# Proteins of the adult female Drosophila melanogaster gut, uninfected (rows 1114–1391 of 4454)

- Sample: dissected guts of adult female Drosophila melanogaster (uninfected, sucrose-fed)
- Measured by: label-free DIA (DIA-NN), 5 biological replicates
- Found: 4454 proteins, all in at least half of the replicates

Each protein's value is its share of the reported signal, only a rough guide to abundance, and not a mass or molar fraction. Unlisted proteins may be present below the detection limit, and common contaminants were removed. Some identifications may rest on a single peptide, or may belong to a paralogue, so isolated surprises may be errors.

rank,gene name,protein,abundance (ppm),detected in
1114,Hacl,2-hydroxyacyl-CoA lyase,100,5/5
1115,MME1/colt,Mitochondrial magnesium exporter 1,100,5/5
1116,Dmel\CG6299,RH52220p,100,5/5
1117,Gk1,Glycerol kinase,100,5/5
1118,Dmel\CG31098,CHK domain-containing protein,100,5/5
1119,Tps1,BcDNA.GH08860,100,5/5
1120,ND-B15,NADH dehydrogenase [ubiquinone] 1 beta subcomplex subunit 4,100,5/5
1121,Lerp,"Lysosomal enzyme receptor protein, isoform E",100,5/5
1122,Top1,DNA topoisomerase 1,100,5/5
1123,Yif1,"Yip1d-interacting factor 1, isoform C",100,5/5
1124,Ar4,LD24696p,100,5/5
1125,Aldh7A1,Aldehyde dehydrogenase (NAD(+)),100,5/5
1126,Gclc,Glutamate--cysteine ligase,100,5/5
1127,mRpS17,GEO07594p1,100,5/5
1128,p38b,Mitogen-activated protein kinase p38b,100,5/5
1129,Dmel\CG8778,SD19268p,100,5/5
1130,carboxypeptidase b1,RE13502p,100,5/5
1131,Dmel\CG9825,Putative inorganic phosphate cotransporter,100,5/5
1132,Dmel\CG7382,Mitochondrial import inner membrane translocase subunit Tim21,100,5/5
1133,Sps1,"Inactive selenide, water dikinase-like protein",100,5/5
1134,Uba1,E1 ubiquitin-activating enzyme,100,5/5
1135,Dmel\CG14205,NRF domain-containing protein,100,5/5
1136,NT5E-2,"Ecto-5'-nucleotidase 2, isoform A",100,5/5
1137,Stip1,Stress-induced-phosphoprotein 1,100,5/5
1138,sgg,Protein kinase shaggy,100,5/5
1139,EP(3)3622,LD45603p,100,5/5
1140,Nplp2,Neuropeptide-like 2,100,5/5
1141,Dmel\CG30269,"Uncharacterized protein, isoform A",100,5/5
1142,Arl8,ADP-ribosylation factor-like protein 8,100,5/5
1143,mt:CoIII,Cytochrome c oxidase subunit 3,100,5/5
1144,Dmel\CG5112,LD38433p,100,5/5
1145,IleRS,Isoleucine--tRNA ligase,100,5/5
1146,BcDNA:RE07994,Nucleolar protein 16,100,5/5
1147,Ndae1,Anion exchange protein,100,5/5
1148,Sumo,Small ubiquitin-related modifier,100,5/5
1149,primo-1,Low molecular weight phosphotyrosine protein phosphatase 1,100,5/5
1150,Lamp1,Lysosome-associated membrane glycoprotein 5,100,5/5
1151,Cyp6a20,Probable cytochrome P450 6a20,100,5/5
1152,clu,Protein clueless,100,5/5
1153,Nnp-1,Ribosomal RNA processing protein 1 homolog,100,5/5
1154,Dmel\CG3739,Serine protease K12H4.7,100,5/5
1155,Myo28B1,"Myosin 28B1, isoform B",100,5/5
1156,LeuRS,Leucine--tRNA ligase,100,5/5
1157,CG117799,Mitochondrial import inner membrane translocase subunit TIM44,100,5/5
1158,TrpRS,Tryptophan--tRNA ligase,100,5/5
1159,Prx5,Peroxiredoxin-5,100,5/5
1160,Dmel\CG8034,"Uncharacterized protein, isoform A",100,5/5
1161,Dmel\CG6569,RE30121p,99,5/5
1162,PGRP-SC2,Peptidoglycan-recognition protein SC2,99,5/5
1163,pug,"C-1-tetrahydrofolate synthase, cytoplasmic",99,5/5
1164,RpS21,Small ribosomal subunit protein eS21,99,5/5
1165,LanB2,Laminin subunit gamma-1,98,5/5
1166,Mtr3,FI01414p,98,5/5
1167,didum,"Dilute class unconventional myosin, isoform C",98,5/5
1168,CT25774,CG8997 protein,98,5/5
1169,Dmel\CG32638,FI19011p1,98,5/5
1170,SLIRP1,GEO13361p1,97,5/5
1171,ACC,Acetyl-CoA carboxylase,97,5/5
1172,Pp1alpha-96A/flw,Serine/threonine-protein phosphatase alpha-1 isoform,97,5/5
1173,l(2)gl,Lethal(2) giant larvae protein,97,5/5
1174,anon-WO0172774.89,"Uncharacterized protein, isoform A",97,5/5
1175,jagn,Protein jagunal,97,5/5
1176,hdly,"Hadley, isoform B",97,5/5
1177,Mtch,LD43650p,97,5/5
1178,Gp210,Nuclear pore membrane glycoprotein 210,97,5/5
1179,CG5721,Armadillo repeat-containing protein 6 homolog,97,5/5
1180,Naglu,Alpha-N-acetylglucosaminidase,97,5/5
1181,tko,Small ribosomal subunit protein uS12m,97,5/5
1182,meep,Meep,97,5/5
1183,Nsf2,Vesicle-fusing ATPase 2,97,5/5
1184,Dpck,Dephospho-CoA kinase,97,5/5
1185,Hsdl2,Hydroxysteroid dehydrogenase-like protein 2,96,5/5
1186,Dmel\CG1637,Purple acid phosphatase,96,5/5
1187,Dmel\CG9394,Glycerophosphocholine phosphodiesterase,96,5/5
1188,AIF,"Putative apoptosis-inducing factor 1, mitochondrial",96,5/5
1189,ATP6AP2,ATPase H(+)-transporting accessory protein 2,96,5/5
1190,betaTub97EF,Tubulin beta chain,96,5/5
1191,CAH1,Carbonic anhydrase,96,5/5
1192,tmod,"Tropomodulin, isoform N",96,5/5
1193,CCT3,T-complex protein 1 subunit gamma,95,5/5
1194,Dmel\CG18747,Arrestin_C domain-containing protein,95,5/5
1195,cora,Protein 4.1 homolog,95,5/5
1196,eIF2Bdelta,"Eukaryotic translation initiation factor 2B subunit delta, isoform A",95,5/5
1197,nop5,Nucleolar protein 58,95,5/5
1198,ZnT63C,"Zinc transporter 63C, isoform F",95,5/5
1199,Dpm1,Dolichol-phosphate mannosyltransferase subunit 1,95,5/5
1200,anon-WO02059370.13,Carboxypeptidase,95,5/5
1201,Dmel\CG30392,"Uncharacterized protein, isoform A",95,5/5
1202,Inx7,Innexin inx7,95,5/5
1203,SC35,LD32469p,95,5/5
1204,eIF5B,Eukaryotic translation initiation factor 5B,95,5/5
1205,lig,Protein lingerer,95,5/5
1206,Uev1A,GEO06356p1,94,5/5
1207,ifc,Sphingolipid delta(4)-desaturase DES1,94,5/5
1208,Tim14,Mitochondrial import inner membrane translocase subunit TIM14,94,5/5
1209,Snx6,"Sorting nexin 6, isoform B",94,5/5
1210,pix,Protein Pixie,94,5/5
1211,Polr2B,DNA-directed RNA polymerase II subunit RPB2,94,5/5
1212,CG3364,GH17623p,94,5/5
1213,G6pd,Glucose-6-phosphate 1-dehydrogenase,94,5/5
1214,ND-49,Complex I-49kD,94,5/5
1215,Rpn11,26S proteasome non-ATPase regulatory subunit 14,94,5/5
1216,pic,DNA damage-binding protein 1,94,5/5
1217,Sec16,"Secretory 16, isoform I",94,5/5
1218,Dmel\CG15255,Metalloendopeptidase,94,5/5
1219,osi,Electron transfer flavoprotein regulatory factor 1 homolog,93,5/5
1220,Zasp66,"Z band alternatively spliced PDZ-motif protein 66, isoform E",93,5/5
1221,Dmel\CG13893,RE68566p,93,5/5
1222,loj,LD30746p,93,5/5
1223,HspB8,RE23625p,92,5/5
1224,Spn42Da,Serpin 4,92,5/5
1225,Vha100-4,V-type proton ATPase subunit a,92,5/5
1226,SH3PX1,Sorting nexin,92,5/5
1227,Dmel\CG9399,Mitochondrial pyruvate carrier,92,5/5
1228,mRpL40,Mitochondrial ribosomal protein L40,92,5/5
1229,Edem1,"alpha-1,2-Mannosidase",92,5/5
1230,ALiX,ALG-2 interacting protein X,92,5/5
1231,CG3760,Protein CDV3 homolog,92,5/5
1232,tau,Microtubule-associated protein,92,5/5
1233,Polr2E,RPB5 homolog,92,5/5
1234,Rad23,UV excision repair protein RAD23,92,5/5
1235,mRpL54,Large ribosomal subunit protein mL54,91,5/5
1236,Dmel\CG31548,Ketoreductase domain-containing protein,91,5/5
1237,CG1733,LD47544p,91,5/5
1238,Tina-1,Troponin C-akin-1 protein,91,5/5
1239,RpLP2,Large ribosomal subunit protein P2,91,5/5
1240,Clc,Clathrin light chain,91,5/5
1241,Sh3beta,SH3 domain-binding glutamic acid-rich protein homolog,91,5/5
1242,Dmel\CG10184,LD34157p,91,5/5
1243,Rpn12,26S proteasome non-ATPase regulatory subunit 8,91,5/5
1244,papi,Tudor and KH domain-containing protein homolog,90,5/5
1245,CG7872,DnaJ homolog subfamily C member 25 homolog,90,5/5
1246,Dmel\CG6012,MIP25013p,90,5/5
1247,kermit,GH21964p,90,5/5
1248,CG13657,IP12282p,90,5/5
1249,Dmel\CG4752,FI03324p,90,5/5
1250,HIP/HIP-R,Hsc70-interacting protein 1,90,5/5
1251,Dmel\CG34176,Uncharacterized protein,90,5/5
1252,Cyp6d4,Probable cytochrome P450 6d4,90,5/5
1253,Alp10,Alkaline phosphatase,90,5/5
1254,mge,Mitochondrial import receptor subunit TOM22 homolog,90,5/5
1255,Dmel\CG16986,GEO12033p1,89,5/5
1256,Ddrgk1,DDRGK domain-containing protein 1,89,5/5
1257,CG3950,"Uncharacterized protein, isoform T",89,5/5
1258,CG2640,GH28833p,89,5/5
1259,mRpL12,GM03767p,89,5/5
1260,ND-B18,NADH dehydrogenase [ubiquinone] 1 beta subcomplex subunit 7,89,5/5
1261,mRpL20,Large ribosomal subunit protein bL20m,89,5/5
1262,par-1,Non-specific serine/threonine protein kinase,88,5/5
1263,Prps,Ribose-phosphate diphosphokinase,88,5/5
1264,Pfk,ATP-dependent 6-phosphofructokinase,88,5/5
1265,bbg,"Big bang, isoform C",88,5/5
1266,CG1161,Uncharacterized protein CG1161,88,5/5
1267,Dmel\CG32719,DUF4729 domain-containing protein,88,5/5
1268,lace,serine C-palmitoyltransferase,88,5/5
1269,mRpL22,Large ribosomal subunit protein uL22m,88,5/5
1270,Dmel\CG9839,LD40589p,88,5/5
1271,Sat,SD26038p,88,5/5
1272,ND-B14.5A,NADH dehydrogenase [ubiquinone] 1 alpha subcomplex subunit 7,88,5/5
1273,Dmel\CG6195,AT06125p,88,5/5
1274,EMC2B,ER membrane protein complex subunit 2,88,5/5
1275,AIMP2,Probable aminoacyl tRNA synthase complex-interacting multifunctional protein 2,88,5/5
1276,Diedel3,"Diedel 3, isoform A",88,5/5
1277,Mecr,"Enoyl-[acyl-carrier-protein] reductase, mitochondrial",88,5/5
1278,prtp,Thioredoxin domain-containing protein 5 homolog,87,5/5
1279,Srp19,Signal recognition particle 19 kDa protein,87,5/5
1280,Fuca,Putative alpha-L-fucosidase,87,5/5
1281,Klc,Kinesin light chain,87,5/5
1282,Tango5,FI17817p1,87,5/5
1283,Dmel\CG17224,FI09636p,87,5/5
1284,Men-b,Malic enzyme,87,5/5
1285,Mec2,Mec2,87,5/5
1286,Dmel\CG5618,LP10922p,87,5/5
1287,CNT2,Sodium/nucleoside cotransporter,87,5/5
1288,RH61753p,MICOS complex subunit MIC10,87,5/5
1289,htk,"Hat-trick, isoform D",87,5/5
1290,Hmt-1,ATP-binding cassette sub-family B member 6,87,5/5
1291,CG33254,"Uncharacterized protein, isoform A",87,5/5
1292,AP-1-2beta,AP complex subunit beta,87,5/5
1293,Rnp4F,RNA-binding protein 4F,87,5/5
1294,HP1b,FI06908p,87,5/5
1295,Dmel\CG5447,Ras modification protein ERF4,87,5/5
1296,Cdc42,Cdc42 homolog,86,5/5
1297,Argl,"Argininosuccinate lyase, isoform B",86,5/5
1298,msps,Protein mini spindles,86,5/5
1299,frj,Membrane-bound acylglycerophosphatidylinositol O-acyltransferase frj,86,5/5
1300,ens,"Ensconsin, isoform F",86,5/5
1301,Dmel\CG4607,RH58543p,86,5/5
1302,Pp1-13C,Serine/threonine-protein phosphatase alpha-3 isoform,86,5/5
1303,Pfdn1,GEO07746p1,86,5/5
1304,ArgRS,"Probable arginine--tRNA ligase, cytoplasmic",86,5/5
1305,26-29-p,26-29kD-proteinase,86,5/5
1306,Cyp12a5,"Probable cytochrome P450 12a5, mitochondrial",86,5/5
1307,Tmem208,Transmembrane protein 208,86,5/5
1308,Dmel\CG9775,RE74585p,86,5/5
1309,pst,GH06117p,86,5/5
1310,Non3,Ribosome production factor 2 homolog,85,5/5
1311,Tom20,LD34461p,85,5/5
1312,Idgf4,Chitinase-like protein Idgf4,85,5/5
1313,mRpL15,"39S ribosomal protein L15, mitochondrial",85,5/5
1314,rin,AT27578p,85,5/5
1315,Yqy,SD10554p,85,5/5
1316,MetRS,"Methionine--tRNA ligase, cytoplasmic",85,5/5
1317,Paics,Bifunctional phosphoribosylaminoimidazole carboxylase/phosphoribosylaminoimidazole succinocarboxamide synthetase,84,5/5
1318,nst,Phosphoacetylglucosamine mutase,84,5/5
1319,Pgant6/Pgant4,N-acetylgalactosaminyltransferase 6,84,5/5
1320,Reg-2,Rhythmically expressed gene 2 protein,84,5/5
1321,dally,Division abnormally delayed protein,84,5/5
1322,KP78a,Serine/threonine-protein kinase par-1,84,5/5
1323,Dmel\CG42336,"Uncharacterized protein, isoform D",84,5/5
1324,SmydA-9,"SET and MYND domain containing, arthropod-specific, member 9, isoform A",84,5/5
1325,Faf2,"Fas-associated factor 2, isoform A",83,5/5
1326,Pex14,Peroxisomal membrane protein PEX14,83,5/5
1327,Dmel\CG7054,GH14779p,83,5/5
1328,Dmel\CG2681,E3 ubiquitin-protein ligase,83,5/5
1329,Fis1,Mitochondrial fission 1 protein,83,5/5
1330,CG5969,Vacuolar ATPase assembly integral membrane protein VMA21 homolog,83,5/5
1331,l(2)k09913,LD15586p,83,5/5
1332,chb,CLIP-associating protein,83,5/5
1333,blp,Mitochondrial import inner membrane translocase subunit Tim16,83,5/5
1334,tartan/capricious-like,RE09008p,83,5/5
1335,anon-WO0242455.53,"Uncharacterized protein, isoform D",83,5/5
1336,Rs1,RNA helicase,83,5/5
1337,Top2,DNA topoisomerase 2,83,5/5
1338,eIF6,Eukaryotic translation initiation factor 6,82,5/5
1339,Dmel\CG12355,"Uncharacterized protein, isoform B",82,5/5
1340,Hex-A,Phosphotransferase,82,5/5
1341,Nasp,Nuclear autoantigenic sperm protein homolog,82,5/5
1342,Ufl1,E3 UFM1-protein ligase 1 homolog,82,5/5
1343,DmTOM1,GH05942p,82,5/5
1344,Dmel\CG18135,Glycerophosphocholine phosphodiesterase,82,5/5
1345,Scot,"Succinyl-CoA:3-ketoacid-coenzyme A transferase, mitochondrial",82,5/5
1346,Mybbp1A,Myb-binding protein 1A,82,5/5
1347,Nsun2,tRNA (cytosine(34)-C(5))-methyltransferase,82,5/5
1348,mRpL16,"39S ribosomal protein L16, mitochondrial",82,5/5
1349,Pgls,Probable 6-phosphogluconolactonase,82,5/5
1350,peng,Protein penguin,82,5/5
1351,poe,Protein purity of essence,82,5/5
1352,ck,Myosin-VIIa,81,5/5
1353,Vps13,Intermembrane lipid transfer protein Vps13,81,5/5
1354,Rpn9,26S proteasome non-ATPase regulatory subunit 13,81,5/5
1355,Srp72,Signal recognition particle subunit SRP72,81,5/5
1356,CT19169,GH09241p,81,5/5
1357,eIF3k,Eukaryotic translation initiation factor 3 subunit K,81,5/5
1358,Sac1,Phosphatidylinositol-3-phosphatase SAC1,81,5/5
1359,Dmel\CG2915,Zinc carboxypeptidase A 1,81,5/5
1360,Cdc37,Hsp90 co-chaperone Cdc37,80,5/5
1361,mRpS14,"28S ribosomal protein S14, mitochondrial",80,5/5
1362,Srp54k,Signal recognition particle 54 kDa protein,80,5/5
1363,l(1)G0289,LD40707p,80,5/5
1364,Dmel\CG18081,Zinc finger protein 706,80,5/5
1365,alpha-PheRS,Phenylalanine--tRNA ligase alpha subunit,80,5/5
1366,fau,Protein anoxia up-regulated,80,5/5
1367,Dmel\CG6638,"Isovaleryl-CoA dehydrogenase, mitochondrial",80,5/5
1368,mrva,Lysosomal dipeptide transporter MFSD1,80,5/5
1369,Dmel\CG15170,"Uncharacterized protein, isoform A",80,5/5
1370,Ufc1,Ubiquitin-fold modifier-conjugating enzyme 1,80,5/5
1371,Mur29B,Mucin related 29B,80,5/5
1372,Alp9,Alkaline phosphatase,80,5/5
1373,Sgt1,CG9617 protein,80,5/5
1374,Cyp6a13,Probable cytochrome P450 6a13,80,5/5
1375,deltaTry/gammaTry/CG30031,Trypsin delta,80,5/5
1376,AP-1mu,"Adaptor protein complex 1, mu subunit",80,5/5
1377,lqfR,"Liquid facets-Related, isoform D",79,5/5
1378,Chchd2,"Coiled-coil-helix-coiled-coil-helix domain containing 2, isoform A",79,3/5
1379,AhcyL2/AhcyL1,Adenosylhomocysteinase-like 2,79,5/5
1380,Svil,"Supervillin, isoform AE",79,5/5
1381,FeCh,"Ferrochelatase, mitochondrial",79,5/5
1382,Ect3,Beta-galactosidase,79,5/5
1383,Gmppb,Mannose-1-phosphate guanylyltransferase catalytic subunit beta,79,5/5
1384,Ars2,Serrate RNA effector molecule homolog,79,5/5
1385,Dmel\CG13369,Ribokinase,79,5/5
1386,Papss,"PAPS synthetase, isoform D",78,5/5
1387,Smvt,FI02923p,78,5/5
1388,UGP,UTP--glucose-1-phosphate uridylyltransferase,78,5/5
1389,Dmel\CG7523,Transmembrane protein 192,78,5/5
1390,tral,"Trailer hitch, isoform H",78,5/5
1391,Dmel\CG31937,IP05441p,78,5/5